**Acacb (Acetyl-CoA carboxylase 2) in Mus musculus**

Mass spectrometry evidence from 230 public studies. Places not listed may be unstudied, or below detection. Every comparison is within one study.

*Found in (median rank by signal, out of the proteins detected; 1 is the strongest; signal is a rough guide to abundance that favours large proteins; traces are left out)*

- brown adipose tissue — no. 230 of 3000 (10 studies, middle half 180 to 460)
- adipose tissue — no. 410 of 6500 (1 study)
- diaphragm — no. 400 of 6100 (1 study)
- cardiomyocytes — no. 560 of 3900 (2 studies, 460 to 670)
- heart left ventricle — no. 820 of 4200 (5 studies, 260 to 1800)
- right ventricle — no. 900 of 4900 (3 studies, 760 to 1000)
- left atrium — no. 970 of 5300 (2 studies, 930 to 1000)
- right atrium — no. 1000 of 5500 (2 studies, 980 to 1000)
- gastric epithelial cells — no. 900 of 4400 (1 study)
- pancreas — no. 1200 of 7000 (3 studies, 120 to 2000)
- left ventricle — no. 1000 of 4800 (5 studies, 890 to 1100)
- gonadal adipose tissue — no. 1300 of 6400 (1 study)
- quadriceps muscle — no. 900 of 3100 (3 studies, 870 to 1200)
- triceps brachii muscle — no. 730 of 2000 (1 study)
- heart — no. 1100 of 3700 (31 studies, middle half 740 to 1500)
- liver — no. 1200 of 4800 (71 studies, middle half 800 to 1600)
- skeletal muscle fibers — no. 730 of 1500 (3 studies, 390 to 1100)
- hepatocytes — no. 1400 of 5300 (4 studies, 440 to 2200)
- stomach — no. 1700 of 7400 (2 studies, 1500 to 1900)
- rectus femoris muscle — no. 1000 of 2700 (1 study)
- subcutaneous white adipose tissue — no. 1600 of 5900 (2 studies, 1200 to 2000)
- primary hepatocytes — no. 1500 of 4900 (2 studies, 1100 to 1900)
- skeletal muscle — no. 1200 of 3300 (15 studies, middle half 920 to 1600)
- soleus muscle — no. 1500 of 4800 (5 studies, 1000 to 1600)
- tibialis anterior muscle — no. 1100 of 2500 (2 studies, 940 to 1300)
- gastrocnemius muscle — no. 1400 of 3400 (5 studies, 1000 to 1400)
- muscle — no. 1400 of 3500 (2 studies, 690 to 2100)
- spleen — no. 2100 of 8100 (4 studies, 1100 to 5100)
- muscle-tendon junction — no. 1400 of 3400 (1 study)
- heart infarct border zone — no. 1300 of 2900 (1 study)
- T cells — no. 2100 of 7400 (1 study)
- submandibular gland — no. 1600 of 3900 (1 study)
- epididymal white adipose tissue — no. 1800 of 4600 (2 studies, 1200 to 2500)
- full-grown oocytes — no. 1700 of 3800 (2 studies, 1600 to 1700)
- mini-oocytes — no. 2200 of 6000 (1 study)
- subcutaneous adipose tissue — no. 2200 of 6200 (2 studies, 2000 to 2400)
- visceral adipose tissue — no. 2700 of 8700 (1 study)
- aorta — no. 1900 of 4200 (2 studies, 1500 to 2400)
- oocytes — no. 1800 of 3600 (2 studies)
- kidney — no. 2500 of 6600 (7 studies, 460 to 4500)
- femur — no. 2600 of 6200 (1 study)
- sublingual gland — no. 2000 of 3900 (1 study)
- cortical GFP-negative cells — no. 2100 of 3900 (2 studies, 1400 to 2800)
- brain endothelial cells — no. 2600 of 6400 (2 studies, 1700 to 3600)
- cancer-associated fibroblasts — no. 2600 of 5500 (1 study)
- Pfa1 cells — no. 2200 of 4100 (1 study)
- late 1-cell embryo — no. 2800 of 5200 (2 studies)
- brain — no. 2900 of 5800 (9 studies, middle half 2000 to 3600)
- nucleus pulposus — no. 2500 of 4300 (1 study)
- MII oocytes — no. 2800 of 5200 (2 studies, 2700 to 3000)
- pelvis — no. 3100 of 6100 (1 study)
- testis — no. 3100 of 6200 (4 studies, 940 to 5600)
- small intestine — no. 3300 of 6900 (1 study)
- paw skin — no. 3300 of 6900 (2 studies, 3200 to 3500)
- skin — no. 3000 of 5400 (2 studies, 860 to 5200)
- tendon — no. 2500 of 3600 (1 study)
- colon (Mus musculus with Citrobacter rodentium) — no. 2800 of 4700 (1 study)
- late 2-cell embryo — no. 3000 of 5200 (2 studies, 2900 to 3100)
- tenocytes — no. 3300 of 6200 (1 study)
- spinal cord macrophages — no. 3900 of 8400 (1 study)
- activated CD4+ T cells — no. 2800 of 4400 (1 study)
- forearm bone — no. 3400 of 6400 (1 study)
- pluripotent stem cells — no. 3600 of 7000 (1 study)
- embryonic stem cells — no. 3200 of 5000 (3 studies, 2700 to 5000)
- MutuDC cells — no. 3300 of 5200 (1 study)
- retina — no. 3500 of 5800 (1 study)
- lymph node T cells — no. 4000 of 7000 (1 study)
- lung tumor — no. 3600 of 5500 (1 study)
- hippocampal neurons — no. 4400 of 8000 (1 study)
- forebrain — no. 4300 of 7600 (1 study)
- IMG microglial cells — no. 4400 of 7800 (2 studies, 3400 to 5300)
- bone marrow — no. 4300 of 7600 (2 studies, 3400 to 5200)
- lung — no. 4400 of 7900 (5 studies, 1000 to 5500)
- spermatocytes — no. 4200 of 7000 (1 study)
- cerebral cortex — no. 4000 of 6300 (1 study)
- B16 cells — no. 3800 of 5600 (1 study)
- large intestine — no. 4400 of 7300 (1 study)
- cardiac outflow tract — no. 4100 of 6200 (1 study)
- gonadal white adipocytes — no. 5000 of 7600 (1 study)
- glomeruli — no. 5900 of 9700 (1 study)
- mammary xenograft tumor (Homo sapiens with Mus musculus) — no. 5600 of 8300 (1 study)
- thoracic aorta — no. 5500 of 7900 (1 study)

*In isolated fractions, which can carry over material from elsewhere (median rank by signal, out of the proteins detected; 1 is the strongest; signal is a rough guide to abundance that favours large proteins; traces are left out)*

- embryonic stem cells, cell surface — no. 51 of 1000 (1 study)
- gastrocnemius muscle, soluble fraction — no. 130 of 4300 (1 study)
- bone marrow, cytoplasm — no. 190 of 8000 (1 study)
- heart, membranes — no. 370 of 4900 (1 study)
- brown adipose tissue, mitochondria — no. 300 of 2700 (2 studies, 270 to 330)
- heart, decellularized extracellular matrix — no. 400 of 2600 (1 study)
- heart left ventricle, soluble fraction — no. 590 of 3800 (1 study)
- liver, cytoplasm — no. 890 of 6600 (1 study)
- liver, post-nuclear supernatant — no. 710 of 3800 (1 study)
- liver, pericentric heterochromatin — no. 640 of 2100 (1 study)
- striatum, synaptosomes — no. 1600 of 7800 (1 study)
- liver, nuclear extract — no. 1900 of 6500 (1 study)

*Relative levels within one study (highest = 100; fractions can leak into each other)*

- liver 100, kidney 22, brain 16
- liver 100, kidney 36, brain 18
- subcutaneous white adipose tissue 100, gonadal adipose tissue 94, stomach 49, skeletal muscle 45, down to large intestine 16
- paw skin 100, sciatic nerve 58, dorsal root ganglion 21

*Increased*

- single pre-implantation mouse embryos | mTOR inhibitor (5 days) vs normal E4.5 | 4.5x (n=4)
- mouse embryonic stem cells (E14TG2a) differentiated towards epiblast-like cells | 72 h of epiblast-like cell induction vs untreated | 3x (n=4)
- kidney of C57BL/6J mice | 4 weeks vs 1 week of age | 3.8x (n=10)
- liver of mice | Coasy ASO vs control ASO, both on CDAHFD | 3.4x (n=6)
- liver of male C57BL/6 mice | NPLC0393 vs no NPLC0393, both with CCl4 | 1.6x (n=3)
- liver of C57BL/6J mice | 4 weeks vs 1 week of age | 7.1x (n=10)
- livers of adult female mice after 24 h fasting | hepatocyte Tsc1 knockout vs wild type | 1.7x (n=4)
- liver of female Lal-/- (lysosomal acid lipase-deficient) mice | lanifibranor (30 mg/kg, 21 days) vs vehicle | 2.4x (n=4)
- liver of adult male mice | 30 °C vs 22 °C housing, both on fast food-mimicking diet for 16 weeks | 2.5x (n=7)
- CD11b-positive microglia isolated from cerebrum of mice | APP NL-G-F knock-in vs wild type, 12 months old | quantified only in APP-KI 12 mo (n=3)
- oocytes isolated from mouse ovaries | postnatal day 5 vs day 2 | 4x (n=6)
- oocytes isolated from mouse ovaries | postnatal day 10 vs day 5 | 1.9x (n=6)
- primary hepatocytes isolated from liver of adult male C57BL/6NTac mice and 2D-cultured vs liver of adult male C57BL/6NTac mice | 24 h 2D culture of primary hepatocytes vs whole liver | 2.2x (n=8)
- RAW264.7-Dox-Cas9 mouse macrophage cells with Cas9 induced by doxycycline | Psmb7 knockout vs ROSA control knockout, both stimulated with LPS | 1.6x (n=3)
- white adipose tissue of mice | 5% protein vs 20% protein diet, both high-carbohydrate, wild type | 2.8x (n=4)

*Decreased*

- interscapular brown adipose tissue of mice | high-fat diet vs normal chow diet | 2.4x (n=4)
- brown adipose tissue of mice | 12 weeks high-fat diet vs chow diet, in wild type | 2.2x (n=4)
- medium conditioned for 24 h by gonadal white adipose tissue adipocytes from high-fat-diet-fed mice | medium from Atg7 knockout adipocytes vs medium from wild type adipocytes, both on high-fat diet | 1.7x (n=4)
- hearts of 26-day-old Bud23 fl/fl mice | Bud23 knockout (Mck-Cre) vs Cre-negative littermate control | 1.5x (n=3)
- heart tissue of mice | heterozygous Chchd10 mutant knock-in vs wild type | 1.8x (n=4)
- hearts of mice | AAV wild-type Rbm20 vs PBS, in wild-type mice | 1.4x (n=4)
- NP-40 soluble fraction of left ventricles of 14-17 week old mice | Rbm20 P635L knock-in vs wild type | 1.4x (n=6)
- inguinal white adipose tissue of adult male C57BL/6J mice | high-fat diet-induced obesity vs chow-fed control | 3.4x (n=5)
- mitochondria isolated from liver of adult C3H/HeJ mice | DEN-induced tumor vs saline-treated liver | 6.5x (n=8)
- liver of C57BL/6N-background mice | Apc/Smad4 intestinal cancer cachexia vs wild-type littermates, females | 1.4x (n=2)
- liver of mice | CDAHFD vs regular chow | 2.6x (n=6)
- liver of mice | 2% cholesterol vs none, both Coasy ASO on CDAHFD | 2.3x (n=6)
- liver of male C57BL/6 mice | CCl4 vs olive oil control | 1.4x (n=3)
- liver tissue of adult male C57BL/6N mice on a high-fat diet vs liver tissue of adult male C57BL/6N mice on a chow diet | high-fat diet vs chow diet, both vehicle-treated | 2.5x (n=3)
- ultrapure mitochondria isolated from liver of adult male C57BL/6N mice on a high-fat diet vs ultrapure mitochondria isolated from liver of adult male C57BL/6N mice on a chow diet | high-fat diet vs chow diet, both vehicle-treated | 7.5x (n=3)
- liver of adult male C57BL/6J mice | high-fat diet alternating with ketogenic diet vs high-fat diet alone | 20x (n=2)
- livers of adult female mice after 24 h fasting | hepatocyte Tsc1 knockout with RagA GTP vs wild type | 1.8x (n=4)
- liver of mice | liver-specific Lonp1 knockout vs wild type | 3.5x (n=3)
- liver of adult mice fed a high-fat, high-fructose, high-cholesterol (HFFC) diet | arachidonic acid-rich ARASCO oil diet vs standard HFFC diet, in Faah S268D knock-in mice | 2.1x (n=7)
- liver of mice | long-acting glucagon analogue vs vehicle, chow diet | 5.3x (n=4)
- liver of mice | high-fat diet vs low-fat diet | 2.1x (n=5)
- right ventricle of mice | Pkp2 conditional knockout vs control | 1.5x (n=5)
- right ventricle of adult mice | chronic hypoxia vs standard chow diet (normoxia) | 1.5x (n=4)
- back skin of adult mice | imiquimod with vehicle gel vs vehicle gel only | 2x (n=6)
- subcutaneous white adipose tissue of adult male C57BL/6 mice | high-fat diet vs control diet | 2.4x (n=6)
- subcutaneous white adipose tissue of adult male C57BL/6 mice | high-fat diet in low responders vs control diet | 2x (n=5)
- visceral white adipose tissue of adult male C57BL/6 mice | high-fat diet vs control diet | 2.7x (n=6)
- visceral white adipose tissue of adult male C57BL/6 mice | high-fat diet in low responders vs control diet | 2.1x (n=6)

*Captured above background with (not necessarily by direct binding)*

- streptavidin pull-downs of APEX2-biotinylated proteins from the striatum of adult mice with Anxa1-Cre-targeted dopamine axons | Anxa1-Cre APEX2 pull-down vs Cre-negative control, Lrrk2 G2019S vehicle | quantified only in G2019S vehicle (n=3)

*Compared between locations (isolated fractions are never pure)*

- Mus musculus | GFP-positive interneurons vs GFP-negative cells, both from sham mice | 2.4x lower (n=6)
- Mus musculus | GFP-positive interneurons vs GFP-negative cells, both sham | 3.9x higher (n=6)
- Mus musculus | kidney vs brain | 1.4x higher (n=2)
- Mus musculus | kidney vs brain | 2x higher (n=2)
- Mus musculus nuclear extract | kidney vs liver, ZT4 | 4.7x lower (n=3)
- Mus musculus nuclear extract | kidney vs liver, ZT7 | 10x lower (n=3)
- Mus musculus nuclear extract | kidney vs liver, ZT10 | 5.2x lower (n=3)
- Mus musculus | liver vs brain | 6.3x higher (n=2)
- Mus musculus | liver vs brain | 5.5x higher (n=2)
- Mus musculus nuclear extract | lung vs liver, ZT7 | 9x lower (n=3)
- heart tissue of mice | right atrium vs right ventricle | 1.6x lower (n=3)
- myosin-heavy-chain-immunolabeled, laser-microdissected skeletal muscle fibers from soleus and tibialis anterior of wild-type mice | type IIx vs type IIb fibers | 1.8x higher (n=13)
- soleus muscle of mice, dissected into parts | tendon vs central muscle | 2.8x lower (n=4)
- soleus muscle of mice, dissected into parts | tendon vs muscle-tendon junction | 2.7x lower (n=4)

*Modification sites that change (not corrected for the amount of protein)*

- S1332 phosphorylation (E9Q4Z2): mouse 3T3-L1 adipocytes differentiated in culture | chronic insulin vs untreated, both insulin-stimulated | 3.2x lower (n=4)
- S1332 phosphorylation (E9Q4Z2): mouse 3T3-L1 adipocytes differentiated in culture | dexamethasone vs untreated, both insulin-stimulated | 3.5x higher (n=4)
- S1332 phosphorylation (E9Q4Z2): mouse 3T3-L1 adipocytes differentiated in culture | antimycin A vs untreated, both insulin-stimulated | 7.7x higher (n=4)
- S1332 phosphorylation (E9Q4Z2): mouse 3T3-L1 adipocytes differentiated in culture | dexamethasone vs untreated, both unstimulated | 3x higher (n=4)
- S1332 phosphorylation (E9Q4Z2): mouse 3T3-L1 adipocytes differentiated in culture | antimycin A vs untreated, both unstimulated | 7.1x higher (n=4)
- S1332 phosphorylation (E9Q4Z2): mouse embryonic stem cells grown in SILAC medium | etoposide (0.5 µM, 4 h) vs untreated | 1.6x higher (n=2)
- S1332 phosphorylation (E9Q4Z2): liver of mice | long-acting glucagon analogue vs vehicle, chow diet | 5.9x lower (n=4)
- S1332 phosphorylation (E9Q4Z2): liver of mice | long-acting glucagon analogue vs vehicle, wild type on high-fat diet | 6.4x lower (n=4)
- S136 phosphorylation (E9Q4Z2): mouse 3T3-L1 adipocytes differentiated in culture | TNF vs untreated, both unstimulated | 2.1x lower (n=4)
- S136 phosphorylation (E9Q4Z2): liver of mice | long-acting glucagon analogue vs vehicle, chow diet | 4.3x lower (n=4)
- S182 phosphorylation (E9Q4Z2): mouse 3T3-L1 adipocytes differentiated in culture | insulin (100 nM, 10 min) vs no insulin, in control cells | 4.2x lower (n=6)
- S182 phosphorylation (E9Q4Z2): mouse 3T3-L1 adipocytes differentiated in culture | dexamethasone vs untreated, both insulin-stimulated | 7x higher (n=4)
- S182 phosphorylation (E9Q4Z2): mouse 3T3-L1 adipocytes differentiated in culture | antimycin A vs untreated, both insulin-stimulated | 7.8x higher (n=4)
- S182 phosphorylation (E9Q4Z2): mouse 3T3-L1 adipocytes differentiated in culture | TNF vs untreated, both unstimulated | 5.9x lower (n=4)
- S182 phosphorylation (E9Q4Z2): mouse 3T3-L1 adipocytes differentiated in culture | antimycin A vs untreated, both unstimulated | 1.6x higher (n=4)
- S182 phosphorylation (E9Q4Z2): muscle bundles of mice | compound 258 (30 min) vs vehicle (30 min) | 21x higher (n=5)
- S185 phosphorylation (E9Q4Z2): mouse 3T3-L1 adipocytes differentiated in culture | dexamethasone vs untreated, both insulin-stimulated | 5.4x higher (n=4)
- S185 phosphorylation (E9Q4Z2): mouse 3T3-L1 adipocytes differentiated in culture | antimycin A vs untreated, both insulin-stimulated | 6.1x higher (n=4)
- S185 phosphorylation (E9Q4Z2): mouse 3T3-L1 adipocytes differentiated in culture | dexamethasone vs untreated, both unstimulated | 2.1x higher (n=4)
- S185 phosphorylation (E9Q4Z2): liver of mice | long-acting glucagon analogue vs vehicle, chow diet | 3.9x lower (n=4)
- S190 phosphorylation (E9Q4Z2): mouse 3T3-L1 adipocytes differentiated in culture | dexamethasone vs untreated, both unstimulated | 2x lower (n=4)
- S212 phosphorylation (E9Q4Z2): liver of mice | long-acting glucagon analogue vs vehicle, chow diet | 4.9x lower (n=4)
- S81 phosphorylation (E9Q4Z2): muscle bundles of mice | compound 258 (30 min) vs vehicle (30 min) | 7.2x higher (n=5)